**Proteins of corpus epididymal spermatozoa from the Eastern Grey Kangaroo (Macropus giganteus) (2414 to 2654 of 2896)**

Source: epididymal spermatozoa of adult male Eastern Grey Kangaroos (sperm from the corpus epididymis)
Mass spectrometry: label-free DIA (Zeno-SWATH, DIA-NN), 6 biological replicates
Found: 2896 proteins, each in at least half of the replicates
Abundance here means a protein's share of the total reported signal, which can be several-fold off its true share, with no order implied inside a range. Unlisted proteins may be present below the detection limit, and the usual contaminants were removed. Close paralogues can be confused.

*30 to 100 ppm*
PKD/Chitinase domain-containing protein (A0A4X2JVV3) from Vombatus ursinus; Serpin domain-containing protein (A0A4X2K6J1) from Vombatus ursinus; Aladin (AAAS) from Vombatus ursinus; Acetoacetyl-CoA synthetase (AACS) from Phascolarctos cinereus; ATP binding cassette subfamily D member 4 (ABCD4) from Vombatus ursinus; Acyl-CoA dehydrogenase family member 10 (ACAD10) from Vombatus ursinus; Acyl-coenzyme A thioesterase 11 (ACOT11) from Vombatus ursinus; Actin-like protein 7A (ACTL7A) from Phascolarctos cinereus; Disintegrin and metalloproteinase domain-containing protein 7 (ADAM7) from Phascolarctos cinereus; A-kinase anchor protein 12 (AKAP12) from Phascolarctos cinereus.
Aldehyde dehydrogenase (ALDH3B1) from Phascolarctos cinereus; Autophagy protein 5 (ATG5) from Vombatus ursinus; Cation-transporting ATPase (ATP13A4) from Phascolarctos cinereus; LOW QUALITY PROTEIN: BAG family molecular chaperone regulator 3 (BAG3) from Phascolarctos cinereus; Chromosome 4 open reading frame 33 (C4orf33) from Vombatus ursinus; Cell cycle associated protein 1 (CAPRIN1) from Vombatus ursinus; Coiled-coil and C2 domain-containing protein 1B (CC2D1A) from Vombatus ursinus; Cilia- and flagella-associated protein 61 isoform X2 (CFAP61) from Phascolarctos cinereus; poly(A)-specific ribonuclease (CNOT7) from Vombatus ursinus; Conserved oligomeric Golgi complex subunit 1 (COG1) from Phascolarctos cinereus.
Conserved oligomeric Golgi complex subunit 4 (COG4) from Phascolarctos cinereus; Serine/threonine-protein phosphatase CPPED1 (CPPED1) from Phascolarctos cinereus; Cathepsin F (CTSF) from Phascolarctos cinereus; Cathepsin H (CTSH) from Vombatus ursinus; Uncharacterized protein C6orf163 homolog isoform X1 (CUNH6orf163) from Phascolarctos cinereus; Dynein axonemal heavy chain 6 (DNAH6) from Vombatus ursinus; DnaJ homolog subfamily C member 10 (DNAJC10) from Vombatus ursinus; EF-hand domain family member B (EFHB) from Vombatus ursinus; EMILIN-2 (EMILIN2) from Phascolarctos cinereus; Serine/threonine-protein kinase/endoribonuclease IRE1 (ERN1) from Vombatus ursinus.
Extended synaptotagmin-1 (ESYT1) from Phascolarctos cinereus; Junctional adhesion molecule A (F11R) from Vombatus ursinus; Protein FAM221A (FAM221A) from Phascolarctos cinereus; FGGY carbohydrate kinase domain-containing protein (FGGY) from Vombatus ursinus; Far upstream element-binding protein 1 (FUBP1) from Vombatus ursinus; Glutamate--cysteine ligase regulatory subunit (GCLM) from Vombatus ursinus; Glucosaminyl (N-acetyl) transferase 2 (I blood group) (GCNT2) from Vombatus ursinus; GDP-mannose pyrophosphorylase A (GMPPA) from Vombatus ursinus; GMP reductase (GMPR2) from Vombatus ursinus; G protein subunit beta 4 (GNB4) from Vombatus ursinus.
Glucosamine 6-phosphate N-acetyltransferase (GNPNAT1) from Phascolarctos cinereus; Golgin subfamily A member 5 (GOLGA5) from Phascolarctos cinereus; High mobility group protein B2 (HMGB2) from Vombatus ursinus; heme oxygenase (biliverdin-producing) (HMOX2) from Phascolarctos cinereus; Hippocalcin-like protein 1 (HPCAL1) from Vombatus ursinus; LOW QUALITY PROTEIN: hydrocephalus-inducing protein homolog (HYDIN) from Phascolarctos cinereus; IQ motif and ankyrin repeat containing 1 (IQANK1) from Vombatus ursinus; Interferon regulatory factor 6 (IRF6) from Vombatus ursinus; Iron-sulfur cluster assembly 2 homolog, mitochondrial (ISCA2) from Phascolarctos cinereus; Integrin beta (ITGB1) from Vombatus ursinus.
Voltage-gated delayed rectifier potassium channel KCNH8 (KCNH8) from Vombatus ursinus; LIM and SH3 domain protein 1 (LASP1) from Vombatus ursinus; Tubulin gamma chain (LOC110198396) from Phascolarctos cinereus; Golgi-resident adenosine 3',5'-bisphosphate 3'-phosphatase (LOC110205207) from Phascolarctos cinereus; Serpin B4-like (LOC110214670) from Phascolarctos cinereus; Methionine synthase (LOC114049742) from Vombatus ursinus; Leucine rich repeat containing 71 (LRRC71) from Vombatus ursinus; U6 snRNA-associated Sm-like protein LSm3 (LSM3) from Vombatus ursinus; Alpha-mannosidase (MAN2A1) from Vombatus ursinus; mitogen-activated protein kinase kinase (MAP2K6) from Vombatus ursinus.
Methylmalonyl-CoA epimerase, mitochondrial (MCEE) from Phascolarctos cinereus; Mitochondrial calcium uniporter regulator 1 (MCUR1) from Phascolarctos cinereus; Malic enzyme (ME1) from Vombatus ursinus; Alpha-1,6-mannosyl-glycoprotein 2-beta-N-acetylglucosaminyltransferase (MGAT2) from Phascolarctos cinereus; MMS19 nucleotide excision repair protein (MMS19) from Vombatus ursinus; Gamma-soluble NSF attachment protein (NAPG) from Phascolarctos cinereus; Niban apoptosis regulator 2 (NIBAN2) from Vombatus ursinus; Neuroplastin (NPTN) from Vombatus ursinus; Outer dynein arm docking complex subunit 3 (ODAD3) from Vombatus ursinus; OXA1L mitochondrial inner membrane protein (OXA1L) from Vombatus ursinus.
6-phosphofructo-2-kinase/fructose-2, 6-bisphosphatase 4 isoform X2 (PFKFB4) from Phascolarctos cinereus; Phosphatidylinositol glycan anchor biosynthesis class T (PIGT) from Vombatus ursinus; Presequence protease, mitochondrial (PITRM1) from Vombatus ursinus; 5'-AMP-activated protein kinase subunit gamma-1 (PRKAG1) from Phascolarctos cinereus; Tyrosine-protein phosphatase non-receptor type (PTPN11) from Vombatus ursinus; Ras-related protein Rab-13 (RAB13) from Phascolarctos cinereus; small monomeric GTPase (RAB33A) from Vombatus ursinus; Rab-like protein 3 (RABL3) from Vombatus ursinus; small monomeric GTPase (RALB) from Vombatus ursinus; Regulator of microtubule dynamics protein 3 (RMDN3) from Phascolarctos cinereus.
RNA-binding protein RO60 (RO60) from Vombatus ursinus; N-terminal kinase-like protein (SCYL1) from Vombatus ursinus; Leukocyte elastase inhibitor (SERPINB1) from Phascolarctos cinereus; Sphingomyelin phosphodiesterase 4 (SMPD4) from Vombatus ursinus; Small nuclear ribonucleoprotein-associated protein (SNRPB) from Vombatus ursinus; Sorting nexin-3 (SNX3) from Vombatus ursinus; Signal recognition particle 19 kDa protein (SRP19) from Vombatus ursinus; E3 ubiquitin-protein ligase CHIP (STUB1) from Vombatus ursinus; Substance-P receptor (TACR1) from Vombatus ursinus; LOW QUALITY PROTEIN: T-complex-associated testis-expressed protein 1 (TCTE1) from Phascolarctos cinereus.
Tight junction protein 2 (TJP2) from Vombatus ursinus; Thioredoxin related transmembrane protein 4 (TMX4) from Vombatus ursinus; Tumor protein D54 isoform X8 (TPD52L2) from Phascolarctos cinereus; Trafficking protein particle complex subunit 9 isoform X1 (TRAPPC9) from Phascolarctos cinereus; Tripartite motif-containing protein 2 (TRIM2) from Vombatus ursinus; Translin-associated factor X-interacting protein 1 isoform X1 (TSNAXIP1) from Phascolarctos cinereus; Tetratricopeptide repeat protein 39B (TTC39B) from Vombatus ursinus; Tubulin beta chain (TUBB3) from Vombatus ursinus; SUMO-activating enzyme subunit 2 (UBA2) from Phascolarctos cinereus; ubiquitinyl hydrolase 1 (USP9X) from Phascolarctos cinereus.
Vacuolar protein sorting-associated protein 16 homolog (VPS16) from Vombatus ursinus; X-ray repair cross-complementing protein 6 (XRCC6) from Vombatus ursinus; Zinc finger MYND domain-containing protein 12 isoform X2 (ZMYND12) from Phascolarctos cinereus.

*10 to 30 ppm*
Phospholipase ABHD3 (ABHD3) from Phascolarctos cinereus; Active breakpoint cluster region-related protein (ABR) from Vombatus ursinus; Acyl-coenzyme A thioesterase 8 (ACOT8) from Vombatus ursinus; N-acyl-aliphatic-L-amino acid amidohydrolase (ACY1) from Phascolarctos cinereus; Acylglycerol kinase, mitochondrial (AGK) from Phascolarctos cinereus; Glycogen debranching enzyme (AGL) from Vombatus ursinus; Protein argonaute-2 (AGO2) from Vombatus ursinus; Agrin (AGRN) from Phascolarctos cinereus; Activator of 90 kDa heat shock protein ATPase homolog 1 (AHSA1) from Vombatus ursinus; Dol-P-Man:Man(5)GlcNAc(2)-PP-Dol alpha-1,3-mannosyltransferase (ALG3) from Vombatus ursinus; Ankyrin repeat domain 45 (ANKRD45) from Vombatus ursinus; AP-1 complex subunit mu-1 (AP1M1) from Vombatus ursinus; AP-3 complex subunit beta (AP3B1) from Vombatus ursinus; ADP-ribosylation factor GTPase-activating protein 3 (ARFGAP3) from Vombatus ursinus; Beta-arrestin-1 (ARRB1) from Vombatus ursinus; Phospholipid-transporting ATPase (ATP8B3) from Vombatus ursinus; BCL2 like 15 (BCL2L15) from Vombatus ursinus; Mitotic checkpoint protein BUB3 (BUB3) from Phascolarctos cinereus; Calcyclin-binding protein (CACYBP) from Vombatus ursinus; Caldesmon 1 (CALD1) from Vombatus ursinus; PAT complex subunit CCDC47 (CCDC47) from Vombatus ursinus; Calicin (CCIN) from Vombatus ursinus; Cilia- and flagella-associated protein 44 (CFAP44) from Phascolarctos cinereus; LOW QUALITY PROTEIN: cilia- and flagella-associated protein 47 (CFAP47) from Phascolarctos cinereus; Cilia- and flagella-associated protein 69 isoform X1 (CFAP69) from Phascolarctos cinereus; Cilia and flagella associated protein 90 (CFAP90) from Vombatus ursinus.
Chromodomain-helicase-DNA-binding protein 4 (CHD4) from Vombatus ursinus; Mitochondrial disaggregase (CLPB) from Vombatus ursinus; Adapter molecule crk (CRK) from Phascolarctos cinereus; non-specific serine/threonine protein kinase (CSNK1G1) from Phascolarctos cinereus; m7GpppX diphosphatase (DCPS) from Vombatus ursinus; Peroxisomal 2,4-dienoyl-CoA reductase [(3E)-enoyl-CoA-producing] (DECR2) from Phascolarctos cinereus; Nondiscriminating glutamyl-tRNA synthetase EARS2, mitochondrial (EARS2) from Phascolarctos cinereus; Echinoderm microtubule-associated protein-like 2 isoform X3 (EML2) from Phascolarctos cinereus; LOW QUALITY PROTEIN: epidermal growth factor receptor substrate 15 (EPS15) from Phascolarctos cinereus; Nuclease EXOG, mitochondrial (EXOG) from Phascolarctos cinereus; fatty acid amide hydrolase (FAAH2) from Vombatus ursinus; Family with sequence similarity 114 member A2 (FAM114A2) from Vombatus ursinus; FAM20B glycosaminoglycan xylosylkinase (FAM20B) from Vombatus ursinus; Four and a half LIM domains protein 1 (FHL1) from Vombatus ursinus; Fibronectin type-III domain-containing protein 3A (FNDC3A) from Phascolarctos cinereus; Gamma-aminobutyric acid receptor-associated protein-like 2 (GABARAPL2) from Phascolarctos cinereus; GTPase-activating protein and VPS9 domain-containing protein 1 (GAPVD1) from Phascolarctos cinereus; H/ACA ribonucleoprotein complex subunit (GAR1) from Vombatus ursinus; Golgi-specific brefeldin A-resistance guanine nucleotide exchange factor 1 (GBF1) from Vombatus ursinus; Elongation factor G, mitochondrial (GFM1) from Vombatus ursinus; Ribosome-releasing factor 2, mitochondrial (GFM2) from Phascolarctos cinereus; Glycerophosphocholine phosphodiesterase GPCPD1 (GPCPD1) from Phascolarctos cinereus; Heat shock 70 kDa protein 13 (HSPA13) from Vombatus ursinus; Huntingtin (HTT) from Vombatus ursinus; LOW QUALITY PROTEIN: E3 ubiquitin-protein ligase HUWE1 (HUWE1) from Phascolarctos cinereus; Inositol polyphosphate 5-phosphatase K isoform X1 (INPP5K) from Phascolarctos cinereus.
IQ and ubiquitin-like domain-containing protein isoform X1 (IQUB) from Phascolarctos cinereus; Inositol-3-phosphate synthase 1 (ISYNA1) from Vombatus ursinus; Lysine-specific histone demethylase (KDM1A) from Vombatus ursinus; 3-ketodihydrosphingosine reductase (KDSR) from Vombatus ursinus; Cilia- and flagella-associated protein 157 (LOC110193599) from Phascolarctos cinereus; NADH-cytochrome b5 reductase (LOC110205874) from Phascolarctos cinereus; Disintegrin and metalloproteinase domain-containing protein 18-like isoform X1 (LOC110207565) from Phascolarctos cinereus; Cilia- and flagella-associated protein 43 (LOC110209473) from Phascolarctos cinereus; Vesicle-associated membrane protein 7 (LOC110209746) from Phascolarctos cinereus; Leucine-rich repeat-containing protein 14-like isoform X1 (LOC110214099) from Phascolarctos cinereus; Ly-6/neurotoxin-like protein 1 (LOC110214211) from Phascolarctos cinereus; Cytochrome c oxidase assembly protein COX16 homolog, mitochondrial (LOC114030001) from Vombatus ursinus; 1-acyl-sn-glycerol-3-phosphate acyltransferase delta (LOC114031406) from Vombatus ursinus; Ubiquitin-like modifier-activating enzyme 1 (LOC114032017) from Vombatus ursinus; Exopolyphosphatase PRUNE1 (LOC114042980) from Vombatus ursinus; Poly [ADP-ribose] polymerase (LOC114049733) from Vombatus ursinus; Anoctamin (LOC114050521) from Vombatus ursinus; Dynein axonemal heavy chain 3 (LOC114052003) from Vombatus ursinus; Complex III assembly factor LYRM7 (LYRM7) from Phascolarctos cinereus; alpha-1,2-Mannosidase (MAN1B1) from Vombatus ursinus; Microtubule associated protein 1S (MAP1S) from Vombatus ursinus; Methyl-CpG-binding protein 2 (MECP2) from Phascolarctos cinereus; MORN repeat-containing protein 5 (MORN5) from Phascolarctos cinereus; Small ribosomal subunit protein mS27 (MRPS27) from Vombatus ursinus; NBAS subunit of NRZ tethering complex (NBAS) from Vombatus ursinus; Nck-associated protein 1 (NCKAP1) from Vombatus ursinus.
NHL repeat-containing protein 3 (NHLRC3) from Vombatus ursinus; 5'-nucleotidase domain-containing protein 1 (NT5DC1) from Phascolarctos cinereus; Nuclear pore glycoprotein p62 (NUP62) from Phascolarctos cinereus; Endoplasmic reticulum lectin (OS9) from Phascolarctos cinereus; 2',5'-phosphodiesterase 12 (PDE12) from Vombatus ursinus; Proline, glutamate and leucine rich protein 1 (PELP1) from Vombatus ursinus; Phosphatidylinositol 4-kinase type 2 (PI4K2A) from Vombatus ursinus; GPI-anchor transamidase (PIGK) from Vombatus ursinus; Plectin (PLEC) from Phascolarctos cinereus; Pleckstrin homology domain containing A5 (PLEKHA5) from Vombatus ursinus; DNA-directed RNA polymerase subunit beta (POLR2B) from Vombatus ursinus; DNA-directed RNA polymerase II subunit RPB3 (POLR2C) from Vombatus ursinus; Protein phosphatase (PPTC7) from Vombatus ursinus; Lysosomal Pro-X carboxypeptidase (PRCP) from Vombatus ursinus; LOW QUALITY PROTEIN: prolargin (PRELP) from Phascolarctos cinereus; Major prion protein (PRNP) from Phascolarctos cinereus; Phosphoserine phosphatase (PSPH) from Phascolarctos cinereus; Prothymosin alpha (PTMA) from Vombatus ursinus; Glutaminyl-peptide cyclotransferase-like protein (QPCTL) from Phascolarctos cinereus; RAD21 cohesin complex component (RAD21) from Vombatus ursinus; Receptor expression-enhancing protein (REEP4) from Phascolarctos cinereus; Required for meiotic nuclear division 1 homolog (RMND1) from Vombatus ursinus; Ribose-5-phosphate isomerase (RPIA) from Vombatus ursinus; Protein S100-A14 (S100A14) from Phascolarctos cinereus; Serine--tRNA ligase, mitochondrial (SARS2) from Phascolarctos cinereus; Serpin H1 (SERPINH1) from Vombatus ursinus.
Splicing factor 3a subunit 3 (SF3A3) from Vombatus ursinus; Mitochondrial glutathione transporter SLC25A40 (SLC25A40) from Phascolarctos cinereus; Zinc transporter 1 (SLC30A1) from Phascolarctos cinereus; SWI/SNF related BAF chromatin remodeling complex subunit ATPase 2 (SMARCA2) from Vombatus ursinus; SWI/SNF related BAF chromatin remodeling complex subunit C2 (SMARCC2) from Vombatus ursinus; Sperm-associated antigen 1 (SPAG1) from Phascolarctos cinereus; Calponin-homology (CH) domain-containing protein (SPEF2) from Vombatus ursinus; Serine palmitoyltransferase 1 (SPTLC1) from Phascolarctos cinereus; Tyrosine-protein kinase (SRC) from Vombatus ursinus; alpha-N-acetylgalactosaminide alpha-2,6-sialyltransferase (ST6GALNAC2) from Vombatus ursinus; Cohesin subunit SA (STAG1) from Vombatus ursinus; Signal transducer and activator of transcription (STAT1) from Phascolarctos cinereus; SUN domain-containing protein 2 (SUN2) from Phascolarctos cinereus; TAR DNA-binding protein 43 (TARDBP) from Vombatus ursinus; Testin (TES) from Phascolarctos cinereus; Mitochondrial import inner membrane translocase subunit TIM17 (TIMM17B) from Vombatus ursinus; Translocase of inner mitochondrial membrane 29 (TIMM29) from Vombatus ursinus; Transmembrane p24 trafficking protein 5 (TMED5) from Vombatus ursinus; Tropomodulin-3 isoform X1 (TMOD3) from Phascolarctos cinereus; non-specific serine/threonine protein kinase (TNIK) from Vombatus ursinus; Trafficking protein particle complex subunit 4 (TRAPPC4) from Vombatus ursinus; Trafficking protein particle complex subunit 6B (TRAPPC6B) from Vombatus ursinus; CCA tRNA nucleotidyltransferase 1, mitochondrial (TRNT1) from Phascolarctos cinereus; EARP and GARP complex-interacting protein 1 (TSSC1) from Phascolarctos cinereus; non-specific serine/threonine protein kinase (TSSK3) from Phascolarctos cinereus; Tetratricopeptide repeat protein 1 (TTC1) from Vombatus ursinus.
Thioredoxin reductase 1, cytoplasmic (TXNRD1) from Phascolarctos cinereus; Ubiquitin domain-containing protein 1 (UBTD1) from Phascolarctos cinereus; Nucleolar transcription factor 1 (UBTF) from Vombatus ursinus; Uridine 5'-monophosphate synthase (UMPS) from Phascolarctos cinereus; Regulator of nonsense transcripts 1 (UPF1) from Vombatus ursinus; LOW QUALITY PROTEIN: ubiquitin carboxyl-terminal hydrolase 40 (USP40) from Phascolarctos cinereus; Protein VAC14 homolog (VAC14) from Vombatus ursinus; WD repeat and FYVE domain-containing protein 1 (WDFY1) from Phascolarctos cinereus.